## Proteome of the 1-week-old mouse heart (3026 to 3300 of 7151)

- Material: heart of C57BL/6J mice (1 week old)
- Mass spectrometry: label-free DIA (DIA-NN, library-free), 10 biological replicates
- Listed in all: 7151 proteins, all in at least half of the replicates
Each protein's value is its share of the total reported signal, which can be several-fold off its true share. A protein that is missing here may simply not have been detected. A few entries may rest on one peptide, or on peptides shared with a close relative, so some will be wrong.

Gene name	Protein name	Abundance (ppm)	Found in
Ado	2-aminoethanethiol dioxygenase	17	10/10
Ugdh	UDP-glucose 6-dehydrogenase	17	10/10
Mogs	Mannosyl-oligosaccharide glucosidase	17	10/10
Kct2	Keratinocyte-associated transmembrane protein 2	17	10/10
Smtnl2	Smoothelin-like protein 2	17	10/10
Rock1	Rho-associated protein kinase 1	17	10/10
Hdac6	Protein deacetylase HDAC6	17	10/10
Lancl1	Glutathione S-transferase LANCL1	17	10/10
Ctbp2	C-terminal-binding protein 2	17	10/10
Prph	Peripherin	17	10/10
Emc6	ER membrane protein complex subunit 6	17	8/10
Chordc1	Cysteine and histidine-rich domain-containing protein 1	17	10/10
Man2c1	Alpha-mannosidase 2C1	17	10/10
L2hgdh	L-2-hydroxyglutarate dehydrogenase, mitochondrial	17	10/10
Ier3ip1	Immediate early response 3-interacting protein 1	17	10/10
Etfrf1	Electron transfer flavoprotein regulatory factor 1	17	10/10
Exoc2	Exocyst complex component 2	17	10/10
Gatad2a	Transcriptional repressor p66 alpha	17	10/10
Plpp3	Phospholipid phosphatase 3	17	9/10
Mrto4	mRNA turnover protein 4 homolog	17	10/10
Ubqln4	Ubiquilin-4	17	10/10
Chpt1	Cholinephosphotransferase 1	17	10/10
Mrm3	rRNA methyltransferase 3, mitochondrial	17	10/10
Cd300lg	CMRF35-like molecule 9	17	10/10
Pcdh1	Protocadherin 1	17	10/10
Nup58	Nucleoporin p58/p45	17	10/10
Tppp	Tubulin polymerization-promoting protein	17	10/10
Zc3h15	Zinc finger CCCH domain-containing protein 15	17	10/10
Pigk	GPI-anchor transamidase	17	10/10
Fgf1	Fibroblast growth factor 1	17	10/10
Emc10	ER membrane protein complex subunit 10	17	10/10
Tsnax	Translin-associated protein X	17	10/10
Slc25a51	Mitochondrial nicotinamide adenine dinucleotide transporter SLC25A51	17	10/10
Fstl1	Follistatin-related protein 1	17	10/10
Pum1	Pumilio homolog 1	17	10/10
Nxf1	Nuclear RNA export factor 1	17	10/10
Stx8	Syntaxin-8	17	10/10
Pxn	Paxillin	17	10/10
Ncbp2	Nuclear cap-binding protein subunit 2	17	10/10
Atp6v1h	V-type proton ATPase subunit H	17	10/10
Rars2	Probable arginine--tRNA ligase, mitochondrial	17	10/10
Selenom	Selenoprotein M	17	10/10
Trim25	E3 ubiquitin/ISG15 ligase TRIM25	17	10/10
Tmem161a	Transmembrane protein 161A	17	10/10
Mff	Mitochondrial fission factor	17	10/10
Selenoh	Selenoprotein H	17	10/10
Git2	ARF GTPase-activating protein GIT2	17	10/10
Q8VE95	UPF0598 protein C8orf82 homolog	17	10/10
Snx27	Sorting nexin-27	17	10/10
Itgb5	Integrin beta-5	17	10/10
Cdc16	Cell division cycle protein 16 homolog	17	10/10
F13a1	Coagulation factor XIII A chain	17	10/10
Slc44a2	Choline transporter-like protein 2	17	10/10
Pnkd	Probable thioesterase PNKD	17	10/10
Ensa	Alpha-endosulfine	17	10/10
Pcdh7	Protocadherin 7	17	10/10
Slc4a1	Band 3 anion transport protein	17	10/10
Gnb4	Guanine nucleotide-binding protein subunit beta-4	17	10/10
Vrk1	Serine/threonine-protein kinase VRK1	17	10/10
Rab8b	Ras-related protein Rab-8B	17	10/10
Alms1	Centrosome-associated protein ALMS1	17	6/10
Tnfaip8	Tumor necrosis factor alpha-induced protein 8	17	10/10
Src	Proto-oncogene tyrosine-protein kinase Src	17	10/10
Spta1	Spectrin alpha chain, erythrocytic 1	17	10/10
Mta1	Metastasis-associated protein MTA1	17	10/10
Prkab1	5'-AMP-activated protein kinase subunit beta-1	17	10/10
Nmnat3	Nicotinamide/nicotinic acid mononucleotide adenylyltransferase 3	17	10/10
Smarcb1	SWI/SNF-related matrix-associated actin-dependent regulator of chromatin subfamily B member 1	17	10/10
Trappc5	Trafficking protein particle complex subunit 5	17	10/10
Glb1	Beta-galactosidase	17	10/10
Aqr	RNA helicase aquarius	17	10/10
Slc25a42	Mitochondrial coenzyme A transporter SLC25A42	17	10/10
C4b	Complement C4-B	17	10/10
Sparcl1	SPARC-like protein 1	17	10/10
Slc25a46	Mitochondrial outer membrane protein SLC25A46	17	10/10
Dnttip1	Deoxynucleotidyltransferase terminal-interacting protein 1	17	10/10
Asah1	Acid ceramidase	17	10/10
Cherp	Calcium homeostasis endoplasmic reticulum protein	17	10/10
Snx9	Sorting nexin-9	17	10/10
Mmrn2	Multimerin-2	17	10/10
Clns1a	Methylosome subunit pICln	17	10/10
Pfkfb2	6-phosphofructo-2-kinase/fructose-2,6-bisphosphatase 2	17	10/10
Scrn3	Secernin-3	17	10/10
Dock1	Dedicator of cytokinesis protein 1	16	10/10
Sfxn1	Sideroflexin-1	16	10/10
Alkbh3	Alpha-ketoglutarate-dependent dioxygenase alkB homolog 3	16	10/10
Pcolce	Procollagen C-endopeptidase enhancer 1	16	10/10
Cpsf3	Cleavage and polyadenylation specificity factor subunit 3	16	10/10
B3gnt3	N-acetyllactosaminide beta-1,3-N-acetylglucosaminyltransferase 3	16	5/10
Sqor	Sulfide:quinone oxidoreductase, mitochondrial	16	10/10
Tbl2	Transducin beta-like protein 2	16	10/10
Wdr37	WD repeat-containing protein 37	16	10/10
Wasl	Actin nucleation-promoting factor WASL	16	10/10
Tmed1	Transmembrane emp24 domain-containing protein 1	16	10/10
Q8WUR0	Protein C19orf12 homolog	16	10/10
Tp53bp1	TP53-binding protein 1	16	10/10
Fbxo22	F-box only protein 22	16	10/10
Shank3	SH3 and multiple ankyrin repeat domains protein 3	16	10/10
Fmr1	Fragile X messenger ribonucleoprotein 1	16	10/10
S100a9	Protein S100-A9	16	10/10
Itih5	Inter-alpha-trypsin inhibitor heavy chain H5	16	10/10
Ppp6r1	Serine/threonine-protein phosphatase 6 regulatory subunit 1	16	10/10
Ppp2cb	Serine/threonine-protein phosphatase 2A catalytic subunit beta isoform	16	10/10
Ctsc	Dipeptidyl peptidase 1	16	10/10
Bpnt2	Golgi-resident adenosine 3',5'-bisphosphate 3'-phosphatase	16	10/10
Plrg1	Pleiotropic regulator 1	16	10/10
Gaa	Lysosomal alpha-glucosidase	16	10/10
Abi1	Abl interactor 1	16	10/10
Mrps18c	Small ribosomal subunit protein bS18m	16	10/10
Naprt	Nicotinate phosphoribosyltransferase	16	10/10
Basp1	Brain acid soluble protein 1	16	10/10
Tmem63b	Mechanosensitive cation channel TMEM63B	16	10/10
Traf3ip2	E3 ubiquitin ligase TRAF3IP2	16	9/10
Ppp2r5e	Serine/threonine-protein phosphatase 2A 56 kDa regulatory subunit epsilon isoform	16	10/10
Rps6kb1	Ribosomal protein S6 kinase beta-1	16	10/10
Akt2	RAC-beta serine/threonine-protein kinase	16	10/10
Polr2a	DNA-directed RNA polymerase II subunit RPB1	16	10/10
Sart1	U4/U6.U5 tri-snRNP-associated protein 1	16	10/10
Farp1	FERM, ARHGEF and pleckstrin domain-containing protein 1	16	10/10
Commd2	COMM domain-containing protein 2	16	10/10
Ptpn1	Tyrosine-protein phosphatase non-receptor type 1	16	10/10
Elp3	Elongator complex protein 3	16	10/10
Stk24	Serine/threonine-protein kinase 24	16	10/10
Cdk6	Cyclin-dependent kinase 6	16	10/10
Cmya5	Cardiomyopathy-associated protein 5	16	10/10
Cntnap2	Contactin-associated protein-like 2	16	10/10
Oxsm	3-oxoacyl-[acyl-carrier-protein] synthase, mitochondrial	16	10/10
Ciao2b	Cytosolic iron-sulfur assembly component 2B	16	10/10
Alg5	Dolichyl-phosphate beta-glucosyltransferase	16	10/10
Serpinb1a	Leukocyte elastase inhibitor A	16	10/10
Atl2	Atlastin-2	16	10/10
Skt	Sickle tail protein	16	10/10
Cars1	Cysteine--tRNA ligase, cytoplasmic	16	10/10
Mov10	Putative helicase MOV-10	16	10/10
Hdgfl3	Hepatoma-derived growth factor-related protein 3	16	10/10
Uap1l1	UDP-N-acetylhexosamine pyrophosphorylase-like protein 1	16	10/10
Clpb	Mitochondrial disaggregase	16	10/10
Rilp	Rab-interacting lysosomal protein	16	10/10
Gstm4	Glutathione S-transferase Mu 4	16	10/10
Aga	N(4)-(beta-N-acetylglucosaminyl)-L-asparaginase	16	10/10
Ube2v1	Ubiquitin-conjugating enzyme E2 variant 1	16	10/10
Esyt2	Extended synaptotagmin-2	16	10/10
Bace2	Beta-secretase 2	16	9/10
Creld1	Protein disulfide isomerase Creld1	16	10/10
Prpf38a	Pre-mRNA-splicing factor 38A	16	10/10
Fip1l1	Pre-mRNA 3'-end-processing factor FIP1	16	10/10
Herc4	Probable E3 ubiquitin-protein ligase HERC4	16	10/10
Usp13	Ubiquitin carboxyl-terminal hydrolase 13	16	10/10
Tprg1l	Tumor protein p63-regulated gene 1-like protein	16	10/10
Akap8	A-kinase anchor protein 8	16	10/10
Poglut2	Protein O-glucosyltransferase 2	16	10/10
Uqcc5	Ubiquinol-cytochrome c reductase complex assembly factor 5	16	10/10
Lrrfip2	Leucine-rich repeat flightless-interacting protein 2	16	10/10
Vmn2r86	Vomeronasal 2, receptor 86	16	10/10
Fam98c	Family with sequence similarity 98, member C	16	10/10
Abhd10	Palmitoyl-protein thioesterase ABHD10, mitochondrial	16	10/10
Cyp20a1	Cytochrome P450 20A1	16	10/10
Plcd1	1-phosphatidylinositol 4,5-bisphosphate phosphodiesterase delta-1	16	10/10
Clasp2	CLIP-associating protein 2	16	10/10
Gid8	Glucose-induced degradation protein 8 homolog	16	10/10
Arhgap21	Rho GTPase-activating protein 21	16	10/10
Cd38	ADP-ribosyl cyclase/cyclic ADP-ribose hydrolase 1	16	10/10
Ddx56	Probable ATP-dependent RNA helicase DDX56	16	10/10
Dip2c	Disco-interacting protein 2 homolog C	16	10/10
Ppp1r13b	Apoptosis-stimulating of p53 protein 1	16	10/10
Pcyt2	Ethanolamine-phosphate cytidylyltransferase	16	10/10
Hars2	Histidine--tRNA ligase, mitochondrial	16	10/10
Plscr3	Phospholipid scramblase 3	16	10/10
Col24a1	Collagen alpha-1(XXIV) chain	16	8/10
Tnni3k	Serine/threonine-protein kinase TNNI3K	16	10/10
Inppl1	Phosphatidylinositol 3,4,5-trisphosphate 5-phosphatase 2	16	10/10
Ndrg1	Protein NDRG1	16	10/10
Pank4	4'-phosphopantetheine phosphatase	16	10/10
Copz2	Coatomer subunit zeta-2	16	10/10
Papss1	Bifunctional 3'-phosphoadenosine 5'-phosphosulfate synthase 1	16	10/10
Agpat1	1-acyl-sn-glycerol-3-phosphate acyltransferase alpha	16	10/10
Prorsd1	Prolyl-tRNA synthetase associated domain-containing protein 1	16	10/10
Rcn2	Reticulocalbin-2	16	10/10
Dock9	Dedicator of cytokinesis protein 9	16	10/10
Prkcd	Protein kinase C delta type	16	10/10
Gatad2b	Transcriptional repressor p66-beta	16	10/10
Rela	Transcription factor p65	16	10/10
Mrpl30	Large ribosomal subunit protein uL30m	16	10/10
Npr2	Atrial natriuretic peptide receptor 2	16	10/10
Smim8	Small integral membrane protein 8	16	10/10
Eif2b3	Eukaryotic translation initiation factor 2B, subunit 3	16	10/10
Itpr3	Inositol 1,4,5-trisphosphate-gated calcium channel ITPR3	16	10/10
Ube4b	Ubiquitin conjugation factor E4 B	16	10/10
Atrx	Transcriptional regulator ATRX	16	10/10
Lrrc38	Leucine-rich repeat-containing protein 38	16	10/10
Coa5	Cytochrome c oxidase assembly factor 5	16	10/10
Kctd11	BTB/POZ domain-containing protein KCTD11	16	10/10
Nup214	Nuclear pore complex protein Nup214	16	10/10
Hbs1l	HBS1-like protein	16	10/10
Stag2	Cohesin subunit SA-2	16	10/10
RtcA	RNA 3'-terminal phosphate cyclase	16	10/10
Xirp2	Xin actin-binding repeat-containing protein 2	16	10/10
Cstf3	Cleavage stimulation factor subunit 3	16	10/10
Elp1	Elongator complex protein 1	16	10/10
Atp9a	Probable phospholipid-transporting ATPase IIA	16	10/10
Larp4	La-related protein 4	16	10/10
Ttc23l	Tetratricopeptide repeat protein 23-like	16	10/10
Mrps10	Small ribosomal subunit protein uS10m	16	10/10
Gpt	Alanine aminotransferase 1	15	10/10
Atp13a1	Endoplasmic reticulum transmembrane helix translocase	15	10/10
Dcaf7	DDB1- and CUL4-associated factor 7	15	10/10
Pip5k1c	Phosphatidylinositol 4-phosphate 5-kinase type-1 gamma	15	10/10
Xrcc5	X-ray repair cross-complementing protein 5	15	10/10
Rab3gap1	Rab3 GTPase-activating protein catalytic subunit	15	10/10
Wfs1	Wolframin	15	10/10
Necap1	Adaptin ear-binding coat-associated protein 1	15	10/10
Mprip	Myosin phosphatase Rho-interacting protein	15	10/10
Ptprm	Receptor-type tyrosine-protein phosphatase mu	15	10/10
Lsm2	U6 snRNA-associated Sm-like protein LSm2	15	10/10
Gapvd1	GTPase-activating protein and VPS9 domain-containing protein 1	15	10/10
Emc3	ER membrane protein complex subunit 3	15	10/10
Atp2c1	Calcium-transporting ATPase type 2C member 1	15	10/10
Asxl1	Polycomb group protein ASXL1	15	10/10
Cdk11b	Cyclin-dependent kinase 11B	15	10/10
Pacs1	Phosphofurin acidic cluster sorting protein 1	15	10/10
Necap2	Adaptin ear-binding coat-associated protein 2	15	10/10
Map2k3	Dual specificity mitogen-activated protein kinase kinase 3	15	10/10
Me2	NAD-dependent malic enzyme, mitochondrial	15	10/10
Ufl1	E3 UFM1-protein ligase 1	15	10/10
Mlf1	Myeloid leukemia factor 1	15	10/10
Cdk5rap3	CDK5 regulatory subunit-associated protein 3	15	10/10
Cmtr1	Cap-specific mRNA (nucleoside-2'-O-)-methyltransferase 1	15	10/10
Jagn1	Protein jagunal homolog 1	15	10/10
Pcm1	Pericentriolar material 1 protein	15	10/10
Polr2c	DNA-directed RNA polymerase II subunit RPB3	15	10/10
Gtdc1	tRNA-queuosine alpha-mannosyltransferase	15	9/10
Tmem245	Transmembrane protein 245	15	10/10
Recql5	ATP-dependent DNA helicase Q5	15	10/10
Fmo1	Flavin-containing monooxygenase 1	15	10/10
Insr	Insulin receptor	15	10/10
Pelp1	Proline-, glutamic acid- and leucine-rich protein 1	15	10/10
Cd47	Leukocyte surface antigen CD47	15	10/10
Nub1	NEDD8 ultimate buster 1	15	10/10
Vps45	Vacuolar protein sorting-associated protein 45	15	10/10
Mrpl20	Large ribosomal subunit protein bL20m	15	10/10
Plcg2	1-phosphatidylinositol 4,5-bisphosphate phosphodiesterase gamma-2	15	10/10
Adcy6	Adenylate cyclase type 6	15	10/10
Akt1s1	Proline-rich AKT1 substrate 1	15	10/10
Osbpl1a	Oxysterol-binding protein-related protein 1	15	10/10
Poglut3	Protein O-glucosyltransferase 3	15	10/10
Ptdss2	Phosphatidylserine synthase 2	15	10/10
Smc4	Structural maintenance of chromosomes protein 4	15	10/10
Krt2	Keratin, type II cytoskeletal 2 epidermal	15	9/10
Mia2	Melanoma inhibitory activity protein 2	15	10/10
Phkb	Phosphorylase b kinase regulatory subunit beta	15	10/10
Ptpn23	Tyrosine-protein phosphatase non-receptor type 23	15	10/10
Mcrip1	Mapk-regulated corepressor-interacting protein 1	15	10/10
Ephx1	Epoxide hydrolase 1	15	10/10
Ssu72	RNA polymerase II subunit A C-terminal domain phosphatase SSU72	15	10/10
Nipbl	Nipped-B-like protein	15	10/10
Rem1	GTP-binding protein REM 1	15	10/10
Thyn1	Thymocyte nuclear protein 1	15	10/10
Ngly1	Peptide-N(4)-(N-acetyl-beta-glucosaminyl)asparagine amidase	15	10/10
Inpp1	Inositol polyphosphate 1-phosphatase	15	10/10
Nufip2	FMR1-interacting protein NUFIP2	15	10/10
Plcg1	1-phosphatidylinositol 4,5-bisphosphate phosphodiesterase gamma-1	15	10/10
Wls	Protein wntless homolog	15	10/10
Aldh16a1	Aldehyde dehydrogenase family 16 member A1	15	10/10
Dnajc15	DnaJ homolog subfamily C member 15	15	10/10
Gipc1	PDZ domain-containing protein GIPC1	15	10/10
Snx18	Sorting nexin-18	15	10/10
Hsdl1	Inactive hydroxysteroid dehydrogenase-like protein 1	15	10/10
Gatb	Glutamyl-tRNA(Gln) amidotransferase subunit B, mitochondrial	15	10/10
Zfpm1	Zinc finger protein ZFPM1	15	8/10
Uevld	Ubiquitin-conjugating enzyme E2 variant 3	15	10/10
Nup54	Nuclear pore complex protein Nup54	15	10/10
Impdh1	Inosine-5'-monophosphate dehydrogenase 1	15	10/10
Creg1	Protein CREG1	15	10/10
Sumf2	Inactive C-alpha-formylglycine-generating enzyme 2	15	10/10
Pecr	Peroxisomal trans-2-enoyl-CoA reductase	15	10/10